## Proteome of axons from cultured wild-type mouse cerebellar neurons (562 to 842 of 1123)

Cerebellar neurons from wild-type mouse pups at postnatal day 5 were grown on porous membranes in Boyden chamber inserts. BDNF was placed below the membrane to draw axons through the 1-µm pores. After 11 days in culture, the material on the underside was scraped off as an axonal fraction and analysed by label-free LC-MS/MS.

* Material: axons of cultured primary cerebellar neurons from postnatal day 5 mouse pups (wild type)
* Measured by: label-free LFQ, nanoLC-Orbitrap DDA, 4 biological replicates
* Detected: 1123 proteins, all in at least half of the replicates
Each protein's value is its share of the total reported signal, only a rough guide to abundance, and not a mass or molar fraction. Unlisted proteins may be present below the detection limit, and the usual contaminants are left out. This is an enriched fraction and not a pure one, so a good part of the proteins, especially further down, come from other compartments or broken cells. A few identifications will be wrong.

Rank,Gene,Accession,Name,Amount (ppm),Annotated in
562,Samm50,Q8BGH2,Sorting and assembly machinery component 50 homolog,130,mitochondrion and cytoplasm
563,Pacsin1,Q61644,Protein kinase C and casein kinase substrate in neurons protein 1,130,cytoplasm and cell projection
564,Lap3,Q9CPY7,Cytosol aminopeptidase,130,cytoplasm
565,Rpl13,P47963,Large ribosomal subunit protein eL13,130,cytoplasm
566,Arpc5,Q9CPW4,Actin-related protein 2/3 complex subunit 5,130,cytoplasm and cytoskeleton
567,Rps3a,P97351,Small ribosomal subunit protein eS1,130,cytoplasm and nucleus
568,Letm1,Q9Z2I0,Mitochondrial proton/calcium exchanger protein,130,mitochondrion
569,Pafah1b3,Q61205,Platelet-activating factor acetylhydrolase IB subunit alpha1,130,cytoplasm
570,Pdhx,Q8BKZ9,"Pyruvate dehydrogenase protein X component, mitochondrial",130,mitochondrion
571,Necap1,Q9CR95,Adaptin ear-binding coat-associated protein 1,130,cytoplasmic vesicle and clathrin-coated vesicle membrane
572,Tomm22,Q9CPQ3,Mitochondrial import receptor subunit TOM22 homolog,130,mitochondrion
573,Glrx3,Q9CQM9,Glutaredoxin-3,130,cytoplasm and cytosol
574,Kpnb1,P70168,Importin subunit beta-1,130,cytoplasm and nucleus
575,Slc4a10,Q5DTL9,Sodium-driven chloride bicarbonate exchanger,130,basolateral cell membrane and apical cell membrane
576,Atp6v1g2,Q9WTT4,V-type proton ATPase subunit G 2,130,melanosome and cytoplasmic vesicle
577,Ctnnd2,O35927,Catenin delta-2,130,nucleus and cell junction
578,Cplx1,P63040,Complexin-1,130,cytoplasm and cytosol
579,Acad9,Q8JZN5,"Complex I assembly factor ACAD9, mitochondrial",130,mitochondrion
580,Opcml,Q6DFY2,Opioid binding protein/cell adhesion molecule-like,130,
581,Psmc1,P62192,26S proteasome regulatory subunit 4,130,cytoplasm and nucleus
582,Gmfb,Q9CQI3,Glia maturation factor beta,130,
583,Ncam2,O35136,Neural cell adhesion molecule 2,120,cell membrane
584,Ppa1,Q9D819,Inorganic pyrophosphatase,120,cytoplasm
585,Ndufs7,Q9DC70,"NADH dehydrogenase [ubiquinone] iron-sulfur protein 7, mitochondrial",120,mitochondrion
586,Tmed10,Q9D1D4,Transmembrane emp24 domain-containing protein 10,120,endoplasmic reticulum and Golgi
587,Map1lc3b,Q9CQV6,Microtubule-associated protein 1 light chain 3 beta,120,cytoplasmic vesicle and autophagosome membrane
588,Scg3,P47867,Secretogranin-3,120,cytoplasmic vesicle and secretory vesicle
589,Nfasc,Q810U3,Neurofascin,120,cell membrane
590,Pgls,Q9CQ60,6-phosphogluconolactonase,120,cytoplasm
591,Atad3a,Q925I1,ATPase family AAA domain-containing protein 3A,120,mitochondrion
592,Cbln1,Q9R171,Cerebellin-1,120,secreted and postsynaptic cell membrane
593,Ctsd,P18242,Cathepsin D,120,lysosome and melanosome
594,Fkbp4,P30416,Peptidyl-prolyl cis-trans isomerase FKBP4,120,cytoplasm and cytosol
595,Nipsnap1,O55125,Protein NipSnap homolog 1,120,mitochondrion
596,Naxd,Q9CZ42,ATP-dependent (S)-NAD(P)H-hydrate dehydratase,120,mitochondrion
597,Pdxp,P60487,Chronophin,120,cytoplasm and cytosol
598,Rps2,P25444,Small ribosomal subunit protein uS5,120,cytoplasm and nucleus
599,Ak4,Q9WUR9,"Adenylate kinase 4, mitochondrial",120,mitochondrion
600,Sdhd,Q9CXV1,"Succinate dehydrogenase [ubiquinone] cytochrome b small subunit, mitochondrial",120,mitochondrion
601,Igsf8,Q8R366,Immunoglobulin superfamily member 8,120,cell membrane
602,Mpc2,Q9D023,Mitochondrial pyruvate carrier 2,120,mitochondrion
603,Pitpna,P53810,Phosphatidylinositol transfer protein alpha isoform,120,cytoplasm and nucleus
604,Usp5,P56399,Ubiquitin carboxyl-terminal hydrolase 5,110,cytoplasm and stress granule
605,Ndrg2,Q9QYG0,Protein NDRG2,110,cytoplasm and perinuclear region
606,Eef1g,Q9D8N0,Elongation factor 1-gamma,110,
607,Aifm1,Q9Z0X1,"Apoptosis-inducing factor 1, mitochondrial",110,mitochondrion and cytoplasm
608,Mrpl12,Q9DB15,Large ribosomal subunit protein bL12m,110,mitochondrion
609,Glod4,Q9CPV4,Glyoxalase domain-containing protein 4,110,mitochondrion
610,Hsd17b4,P51660,Peroxisomal multifunctional enzyme type 2,110,peroxisome
611,Ndufs8,Q8K3J1,"NADH dehydrogenase [ubiquinone] iron-sulfur protein 8, mitochondrial",110,mitochondrion
612,Oxr1,Q4KMM3,Oxidation resistance protein 1,110,mitochondrion and nucleus
613,Pgam5,Q8BX10,"Serine/threonine-protein phosphatase PGAM5, mitochondrial",110,mitochondrion
614,Ppp1ca,P62137,Serine/threonine-protein phosphatase PP1-alpha catalytic subunit,110,cytoplasm and nucleus
615,Coro1a,O89053,Coronin-1A,110,cytoplasm and cytoskeleton
616,Ckap4,Q8BMK4,Cytoskeleton-associated protein 4,110,endoplasmic reticulum and cell membrane
617,Rpl4,Q9D8E6,Large ribosomal subunit protein uL4,110,cytoplasm
618,Nap1l4,Q78ZA7,Nucleosome assembly protein 1-like 4,110,nucleus and cytoplasm
619,Acaa2,Q8BWT1,"3-ketoacyl-CoA thiolase, mitochondrial",110,mitochondrion
620,Spock1,Q62288,Testican-1,110,secreted and extracellular space
621,Tsn,Q62348,Translin,110,cytoplasm and nucleus
622,Psmc5,P62196,26S proteasome regulatory subunit 8,100,cytoplasm and nucleus
623,Rps25,P62852,Small ribosomal subunit protein eS25,100,cytoplasm
624,Bag2,Q91YN9,BAG family molecular chaperone regulator 2,100,
625,Prkcsh,O08795,Glucosidase 2 subunit beta,100,endoplasmic reticulum
626,Add1,Q9QYC0,Alpha-adducin,100,cytoplasm and cytoskeleton
627,Tmsb10,Q6ZWY8,Thymosin beta-10,100,cytoplasm and cytoskeleton
628,Psmc3,O88685,26S proteasome regulatory subunit 6A,100,cytoplasm and nucleus
629,Mthfd1l,Q3V3R1,"Monofunctional C1-tetrahydrofolate synthase, mitochondrial",100,mitochondrion
630,Atp1a2,Q6PIE5,Sodium/potassium-transporting ATPase subunit alpha-2,100,membrane and cell membrane
631,Coro1c,Q9WUM4,Coronin-1C,100,cell membrane and cell projection
632,Cacna2d1,O08532,Voltage-dependent calcium channel subunit alpha-2/delta-1,100,membrane and cell membrane
633,Isca2,Q9DCB8,"Iron-sulfur cluster assembly 2 homolog, mitochondrial",100,mitochondrion
634,Sh3bgrl3,Q91VW3,SH3 domain-binding glutamic acid-rich-like protein 3,100,cytoplasm and cytosol
635,Rack1,P68040,Small ribosomal subunit protein RACK1,100,cell membrane and cytoplasm
636,Ppm1e,Q80TL0,Protein phosphatase 1E,100,nucleus and cytoplasm
637,Nucb1,Q02819,Nucleobindin-1,100,Golgi and cytoplasm
638,Dcx,O88809,Neuronal migration protein doublecortin,100,cytoplasm and cell projection
639,Psmb6,Q60692,Proteasome subunit beta type-6,99,cytoplasm and nucleus
640,Nrcam,Q810U4,Neuronal cell adhesion molecule,99,cell membrane and cell projection
641,Psmc2,P46471,26S proteasome regulatory subunit 7,98,cytoplasm
642,Aqp4,P55088,Aquaporin-4,97,cell membrane and basolateral cell membrane
643,Arf4,P61750,ADP-ribosylation factor 4,96,Golgi and membrane
644,Slc12a5,Q91V14,Solute carrier family 12 member 5,96,cell membrane and cell projection
645,Ndufv3,Q8BK30,"NADH dehydrogenase [ubiquinone] flavoprotein 3, mitochondrial",96,mitochondrion
646,Ncs1,Q8BNY6,Neuronal calcium sensor 1,96,Golgi and postsynaptic density
647,Hmgb1,P63158,High mobility group protein B1,96,nucleus and cytoplasm
648,Psmd6,Q99JI4,26S proteasome non-ATPase regulatory subunit 6,95,
649,Bpnt1,Q9Z0S1,"3'(2'),5'-bisphosphate nucleotidase 1",95,
650,Macroh2a2,Q8CCK0,Core histone macro-H2A.2,95,nucleus and chromosome
651,Etfdh,Q921G7,"Electron transfer flavoprotein-ubiquinone oxidoreductase, mitochondrial",94,mitochondrion
652,Stmn1,P54227,Stathmin,94,cytoplasm and cytoskeleton
653,Mpp3,O88910,MAGUK p55 subfamily member 3,94,apical cell membrane and cell membrane
654,Ttyh1,Q9D3A9,Protein tweety homolog 1,94,cell membrane
655,Cyb5r1,Q9DB73,NADH-cytochrome b5 reductase 1,94,membrane
656,Ak2,Q9WTP6,"Adenylate kinase 2, mitochondrial",94,mitochondrion
657,Acads,Q07417,"Short-chain specific acyl-CoA dehydrogenase, mitochondrial",93,mitochondrion
658,Rpl12,P35979,Large ribosomal subunit protein uL11,93,cytoplasm
659,Map1lc3a,Q91VR7,Microtubule-associated protein 1 light chain 3 alpha,92,endomembrane system and cytoplasmic vesicle
660,Kif21b,Q9QXL1,Kinesin-like protein KIF21B,92,cytoplasm and cytoskeleton
661,Atp6v1g1,Q9CR51,V-type proton ATPase subunit G 1,91,apical cell membrane
662,Pdcd5,P56812,Programmed cell death protein 5,91,
663,Txndc5,Q91W90,Thioredoxin domain-containing protein 5,91,endoplasmic reticulum
664,Phyhipl,Q8BGT8,Phytanoyl-CoA hydroxylase-interacting protein-like,91,
665,Klc1,O88447,Kinesin light chain 1,91,cell projection and growth cone
666,Rab5a,Q9CQD1,Ras-related protein Rab-5A,91,cell membrane and early endosome membrane
667,Ndufb9,Q9CQJ8,NADH dehydrogenase [ubiquinone] 1 beta subcomplex subunit 9,90,mitochondrion
668,Psmc4,P54775,26S proteasome regulatory subunit 6B,90,cytoplasm and nucleus
669,Nsfl1c,Q9CZ44,NSFL1 cofactor p47,90,nucleus and Golgi
670,Cyb5r3,Q9DCN2,NADH-cytochrome b5 reductase 3,89,endoplasmic reticulum and mitochondrion
671,Ftl1,P29391,Ferritin light chain 1,89,cytoplasm and cytoplasmic vesicle
672,Ranbp1,P34022,Ran-specific GTPase-activating protein,88,
673,Csnk2b,P67871,Casein kinase II subunit beta,88,nucleus
674,Atad1,Q9D5T0,Outer mitochondrial transmembrane helix translocase,88,mitochondrion and peroxisome
675,Prps1/Prps2,Q9D7G0,Ribose-phosphate pyrophosphokinase 1,88,
676,Crk,Q64010,Adapter molecule crk,88,cytoplasm and cell membrane
677,Rps9,Q6ZWN5,Small ribosomal subunit protein uS4,87,cytoplasm and nucleus
678,Tmem65,Q4VAE3,Transmembrane protein 65,86,cell membrane and mitochondrion
679,Adss2,P46664,Adenylosuccinate synthetase isozyme 2,86,cytoplasm and mitochondrion
680,Acot13,Q9CQR4,Acyl-coenzyme A thioesterase 13,85,cytoplasm and cytosol
681,Stoml2,Q99JB2,"Stomatin-like protein 2, mitochondrial",85,cell membrane and mitochondrion
682,Hibadh,Q99L13,"3-hydroxyisobutyrate dehydrogenase, mitochondrial",85,mitochondrion
683,Erp44,Q9D1Q6,Endoplasmic reticulum resident protein 44,85,endoplasmic reticulum
684,Lasp1,Q61792,LIM and SH3 domain protein 1,85,cytoplasm and cell cortex
685,Hadha,Q8BMS1,"Trifunctional enzyme subunit alpha, mitochondrial",85,mitochondrion
686,Ptprs,B0V2N1,Receptor-type tyrosine-protein phosphatase S,85,cell membrane and cell projection
687,Idi1,P58044,Isopentenyl-diphosphate Delta-isomerase 1,84,peroxisome
688,Nln,Q91YP2,"Neurolysin, mitochondrial",84,mitochondrion and cytoplasm
689,Snx3,O70492,Sorting nexin-3,84,early endosome and cytoplasmic vesicle
690,Gsk3b,Q9WV60,Glycogen synthase kinase-3 beta,83,cytoplasm and nucleus
691,Hnrnph1,O35737,Heterogeneous nuclear ribonucleoprotein H,83,nucleus and nucleoplasm
692,Manf,Q9CXI5,Mesencephalic astrocyte-derived neurotrophic factor,83,secreted and endoplasmic reticulum
693,Prkacb,P68181,cAMP-dependent protein kinase catalytic subunit beta,83,cytoplasm and cell membrane
694,Syncrip,Q7TMK9,Heterogeneous nuclear ribonucleoprotein Q,82,nucleus and nucleoplasm
695,Erp29,P57759,Endoplasmic reticulum resident protein 29,82,endoplasmic reticulum and melanosome
696,Aldh2,P47738,"Aldehyde dehydrogenase, mitochondrial",82,mitochondrion
697,Atox1,O08997,Copper transport protein ATOX1,82,
698,Ppp3cb,P48453,Serine/threonine-protein phosphatase 2B catalytic subunit beta isoform,81,cytoplasm
699,Ndufb6,Q3UIU2,NADH dehydrogenase [ubiquinone] 1 beta subcomplex subunit 6,81,mitochondrion
700,Aak1,Q3UHJ0,AP2-associated protein kinase 1,81,cell membrane and membrane
701,Acyp1,P56376,Acylphosphatase-1,81,
702,Dync1li1,Q8R1Q8,Cytoplasmic dynein 1 light intermediate chain 1,81,cytoplasm and chromosome
703,Sgta,Q8BJU0,Small glutamine-rich tetratricopeptide repeat-containing protein alpha,80,cytoplasm and nucleus
704,Eci1,P42125,"Enoyl-CoA delta isomerase 1, mitochondrial",80,mitochondrion
705,Rps15a,P62245,Small ribosomal subunit protein uS8,80,cytoplasm and nucleus
706,Hnrnpu,Q8VEK3,Heterogeneous nuclear ribonucleoprotein U,80,nucleus and chromosome
707,Prnp,P04925,Major prion protein,80,cell membrane and Golgi
708,Serpinh1,P19324,Serpin H1,80,endoplasmic reticulum
709,Paics,Q9DCL9,Bifunctional phosphoribosylaminoimidazole carboxylase/phosphoribosylaminoimidazole succinocarboxamide synthetase,80,
710,Rab31,Q921E2,Ras-related protein Rab-31,79,early endosome and Golgi
711,Olfm1,O88998,Noelin,79,secreted and synapse
712,Igsf21,Q7TNR6,Immunoglobulin superfamily member 21,79,postsynaptic cell membrane
713,Prep,Q9QUR6,Prolyl endopeptidase,79,cytoplasm
714,Septin6,Q9R1T4,Septin-6,79,cytoplasm and cytoskeleton
715,Rab21,P35282,Ras-related protein Rab-21,79,endoplasmic reticulum and Golgi
716,Synj1,Q8CHC4,Synaptojanin-1,77,cytoplasm and perinuclear region
717,Ube2l3,P68037,Ubiquitin-conjugating enzyme E2 L3,77,nucleus and cytoplasm
718,Rab39b,Q8BHC1,Ras-related protein Rab-39B,77,cell membrane and cytoplasmic vesicle membrane
719,Hspg2,Q05793,Basement membrane-specific heparan sulfate proteoglycan core protein,77,secreted and extracellular space
720,Tomm40,Q9QYA2,Mitochondrial import receptor subunit TOM40 homolog,77,mitochondrion
721,Prkar2b,P31324,cAMP-dependent protein kinase type II-beta regulatory subunit,77,cytoplasm and cell membrane
722,Lmnb1,P14733,Lamin-B1,76,nucleus
723,Rpl30,P62889,Large ribosomal subunit protein eL30,76,cytoplasm
724,Anxa5,P48036,Annexin A5,76,
725,Cyfip2,Q5SQX6,Cytoplasmic FMR1-interacting protein 2,76,cytoplasm and nucleus
726,Rpl27,P61358,Large ribosomal subunit protein eL27,76,cytoplasm and cytosol
727,Vsnl1,P62761,Visinin-like protein 1,76,
728,Rps12,P63323,Small ribosomal subunit protein eS12,75,nucleus and nucleolus
729,Rpl17,Q9CPR4,Large ribosomal subunit protein uL22,75,cytoplasm
730,Ak3,Q9WTP7,"GTP:AMP phosphotransferase AK3, mitochondrial",75,mitochondrion
731,Vapb,Q9QY76,Vesicle-associated membrane protein-associated protein B,75,endoplasmic reticulum
732,Cttn,Q60598,Src substrate cortactin,75,cytoplasm and cytoskeleton
733,Psmd8,Q9CX56,26S proteasome non-ATPase regulatory subunit 8,74,
734,Tmeff1,Q6PFE7,Tomoregulin-1,74,cell membrane
735,Tpm4,Q6IRU2,Tropomyosin alpha-4 chain,74,cytoplasm and cytoskeleton
736,Pde4d,Q01063,"3',5'-cyclic-AMP phosphodiesterase 4D",74,cytoplasm and membrane
737,Txnl1,Q8CDN6,Thioredoxin-like protein 1,73,cytoplasm and nucleus
738,Ndrg3,Q9QYF9,Protein NDRG3,73,
739,Cntnap1,O54991,Contactin-associated protein 1,73,membrane and cell junction
740,Lin7a,Q8JZS0,Protein lin-7 homolog A,72,cell membrane and basolateral cell membrane
741,Prkar2a,P12367,cAMP-dependent protein kinase type II-alpha regulatory subunit,72,cytoplasm and cell membrane
742,Erh,P84089,Enhancer of rudimentary homolog,72,nucleus
743,Cdh13,Q9WTR5,Cadherin-13,71,cell membrane and cytoplasm
744,Apmap,Q9D7N9,Adipocyte plasma membrane-associated protein,71,membrane
745,Maoa,Q64133,Amine oxidase [flavin-containing] A,70,mitochondrion
746,Pcdhga4,Q91XY4,Protocadherin gamma-A4,70,cell membrane
747,Srm,Q64674,Spermidine synthase,70,
748,Akr1b1,P45376,Aldo-keto reductase family 1 member B1,69,cytoplasm
749,Eloc,P83940,Elongin-C,69,nucleus
750,Kctd12,Q6WVG3,BTB/POZ domain-containing protein KCTD12,69,presynaptic cell membrane and postsynaptic cell membrane
751,Prdx4,O08807,Peroxiredoxin-4,69,cytoplasm and endoplasmic reticulum
752,Stx7,O70439,Syntaxin-7,68,early endosome membrane
753,Ndufb3,Q9CQZ6,NADH dehydrogenase [ubiquinone] 1 beta subcomplex subunit 3,68,mitochondrion
754,Otub1,Q7TQI3,Ubiquitin thioesterase OTUB1,68,cytoplasm
755,H1-2,P15864,Histone H1.2,67,nucleus and chromosome
756,Apoo,Q9DCZ4,MICOS complex subunit Mic26,67,mitochondrion and endoplasmic reticulum
757,Slc17a6,Q8BLE7,Vesicular glutamate transporter 2,67,cytoplasmic vesicle and secretory vesicle
758,Nme1,P15532,Nucleoside diphosphate kinase A,67,cytoplasm and nucleus
759,Eef1a2,P62631,Elongation factor 1-alpha 2,66,endoplasmic reticulum
760,Ndufb11,O09111,"NADH dehydrogenase [ubiquinone] 1 beta subcomplex subunit 11, mitochondrial",66,mitochondrion
761,Txn2,P97493,"Thioredoxin, mitochondrial",66,mitochondrion
762,Rps19,Q9CZX8,Small ribosomal subunit protein eS19,66,cytoplasm and nucleus
763,Eef1d,P57776,Elongation factor 1-delta,66,nucleus
764,Rhot1,Q8BG51,Mitochondrial Rho GTPase 1,65,mitochondrion
765,Mpp2,Q9WV34,MAGUK p55 subfamily member 2,65,cell projection and dendrite
766,Pgd,Q9DCD0,"6-phosphogluconate dehydrogenase, decarboxylating",64,cytoplasm
767,Hnrnpf,Q9Z2X1,Heterogeneous nuclear ribonucleoprotein F,64,nucleus and nucleoplasm
768,Gstm1,P10649,Glutathione S-transferase Mu 1,64,cytoplasm
769,Clpp,O88696,"ATP-dependent Clp protease proteolytic subunit, mitochondrial",64,mitochondrion
770,Syt7,Q9R0N7,Synaptotagmin-7,64,cell membrane and presynaptic cell membrane
771,Rras2,P62071,Ras-related protein R-Ras2,64,cell membrane and Golgi
772,Ctnnb1,Q02248,Catenin beta-1,64,cytoplasm and nucleus
773,Gnai1,B2RSH2,Guanine nucleotide-binding protein G(i) subunit alpha-1,63,nucleus and cytoplasm
774,Acox1,Q9R0H0,Peroxisomal acyl-coenzyme A oxidase 1,63,peroxisome
775,Rhob,P62746,Rho-related GTP-binding protein RhoB,63,late endosome membrane and cell membrane
776,Rab18,P35293,Ras-related protein Rab-18,63,endoplasmic reticulum and Golgi
777,Picalm,Q7M6Y3,Phosphatidylinositol-binding clathrin assembly protein,62,cell membrane and membrane
778,Kif2a,P28740,Kinesin-like protein KIF2A,62,cytoplasm and cytoskeleton
779,Pcca,Q91ZA3,"Propionyl-CoA carboxylase alpha chain, mitochondrial",62,mitochondrion
780,Rgs7,O54829,Regulator of G-protein signaling 7,62,cytoplasm and cytosol
781,Rpl8,P62918,Large ribosomal subunit protein uL2,62,cytoplasm
782,Hadhb,Q99JY0,"Trifunctional enzyme subunit beta, mitochondrial",61,mitochondrion and endoplasmic reticulum
783,Synpr,Q8BGN8,Synaptoporin,61,cytoplasmic vesicle and secretory vesicle
784,Trap1,Q9CQN1,"Heat shock protein 75 kDa, mitochondrial",61,mitochondrion
785,Reep5,Q60870,Receptor expression-enhancing protein 5,61,endoplasmic reticulum and sarcoplasmic reticulum membrane
786,Acadsb,Q9DBL1,"Short/branched chain specific acyl-CoA dehydrogenase, mitochondrial",61,mitochondrion
787,Nefl,P08551,Neurofilament light polypeptide,60,cell projection and axon
788,Nedd4,P46935,E3 ubiquitin-protein ligase NEDD4,60,cytoplasm and nucleus
789,Ppp3r1,Q63810,Calcineurin subunit B type 1,60,cytoplasm and cytosol
790,Rpl7a,P12970,Large ribosomal subunit protein eL8,59,cytoplasm
791,Igsf3,Q6ZQA6,Immunoglobulin superfamily member 3,59,membrane
792,Iars2,Q8BIJ6,"Isoleucine--tRNA ligase, mitochondrial",59,mitochondrion
793,Aldh6a1,Q9EQ20,"Methylmalonate-semialdehyde/malonate-semialdehyde dehydrogenase [acylating], mitochondrial",58,mitochondrion
794,Eprs1,Q8CGC7,Bifunctional glutamate/proline--tRNA ligase,57,cytoplasm and cytosol
795,Ap3b2,Q9JME5,AP-3 complex subunit beta-2,57,cytoplasmic vesicle and clathrin-coated vesicle membrane
796,Txn,P10639,Thioredoxin,57,nucleus and cytoplasm
797,Rps20,P60867,Small ribosomal subunit protein uS10,57,cytoplasm
798,Mpst,Q99J99,3-mercaptopyruvate sulfurtransferase,56,cytoplasm and mitochondrion
799,Cyb5a,P56395,Cytochrome b5,56,endoplasmic reticulum and microsome membrane
800,Timm13,P62075,Mitochondrial import inner membrane translocase subunit Tim13,56,mitochondrion
801,Psmd13,Q9WVJ2,26S proteasome non-ATPase regulatory subunit 13,56,
802,Homer1,Q9Z2Y3,Homer protein homolog 1,55,cytoplasm and postsynaptic density
803,Rab35,Q6PHN9,Ras-related protein Rab-35,55,cell membrane and membrane
804,Mapre2,Q8R001,Microtubule-associated protein RP/EB family member 2,55,cytoplasm and cytoskeleton
805,Dcakd,Q8BHC4,Dephospho-CoA kinase domain-containing protein,55,
806,Blvrb,Q923D2,Flavin reductase (NADPH),54,cytoplasm
807,Ctsb,P10605,Cathepsin B,54,lysosome and melanosome
808,Psmd3,P14685,26S proteasome non-ATPase regulatory subunit 3,54,
809,Calu,O35887,Calumenin,54,endoplasmic reticulum and Golgi
810,Hsph1,Q61699,Heat shock protein 105 kDa,54,cytoplasm and nucleus
811,Rps10,P63325,Small ribosomal subunit protein eS10,54,cytoplasm and nucleus
812,Dync1i1,O88485,Cytoplasmic dynein 1 intermediate chain 1,53,cytoplasm and chromosome
813,Rpl14,Q9CR57,Large ribosomal subunit protein eL14,53,cytoplasm
814,Ppp1r14c,Q8R4S0,Protein phosphatase 1 regulatory subunit 14C,53,endomembrane system
815,Pygb,Q8CI94,"Glycogen phosphorylase, brain form",53,
816,Taldo1,Q93092,Transaldolase,53,nucleus and cytoplasm
817,Capza1,P47753,F-actin-capping protein subunit alpha-1,52,cytoplasm and cytoskeleton
818,Gdap1,O88741,Ganglioside-induced differentiation-associated protein 1,52,mitochondrion and cytoplasm
819,Hsbp1,Q9CQZ1,Heat shock factor-binding protein 1,52,nucleus
820,Agk,Q9ESW4,"Acylglycerol kinase, mitochondrial",52,mitochondrion
821,Ppid,Q9CR16,Peptidyl-prolyl cis-trans isomerase D,52,cytoplasm and nucleus
822,Sema3c,Q62181,Semaphorin-3C,51,secreted
823,Pa2g4,P50580,Proliferation-associated protein 2G4,50,cytoplasm and nucleus
824,Pck2,Q8BH04,"Phosphoenolpyruvate carboxykinase [GTP], mitochondrial",50,mitochondrion
825,Gfm1,Q8K0D5,"Elongation factor G, mitochondrial",50,mitochondrion
826,Pacsin2,Q9WVE8,Protein kinase C and casein kinase substrate in neurons protein 2,49,cytoplasm and cytoskeleton
827,Ube2m,P61082,NEDD8-conjugating enzyme Ubc12,49,
828,Agap3,Q8VHH5,"Arf-GAP with GTPase, ANK repeat and PH domain-containing protein 3",49,cytoplasm
829,Pin1,Q9QUR7,Peptidyl-prolyl cis-trans isomerase NIMA-interacting 1,49,nucleus and cytoplasm
830,Mcu,Q3UMR5,"Calcium uniporter protein, mitochondrial",49,mitochondrion
831,Map2,P20357,Microtubule-associated protein 2,49,cytoplasm and cytoskeleton
832,Ddx3x/D1Pas1,Q62167,ATP-dependent RNA helicase DDX3X,49,cell membrane and nucleus
833,Gpd1l,Q3ULJ0,Glycerol-3-phosphate dehydrogenase 1-like protein,48,cytoplasm
834,Pfdn6,Q03958,Prefoldin subunit 6,48,
835,Sptbn2,Q68FG2,Spectrin beta chain,48,
836,Atic,Q9CWJ9,Bifunctional purine biosynthesis protein ATIC,48,cytoplasm and cytosol
837,Timm8a1,Q9WVA2,Mitochondrial import inner membrane translocase subunit Tim8 A,47,mitochondrion
838,Hnrnpab,Q99020,Heterogeneous nuclear ribonucleoprotein A/B,47,nucleus and cytoplasm
839,Atcay,Q8BHE3,Caytaxin,47,cell projection and axon
840,Dctn3,Q9Z0Y1,Dynactin subunit 3,47,cytoplasm and cytoskeleton
841,Set,Q9EQU5,Protein SET,46,cytoplasm and cytosol
842,Prkcb,P68404,Protein kinase C beta type,46,cytoplasm and nucleus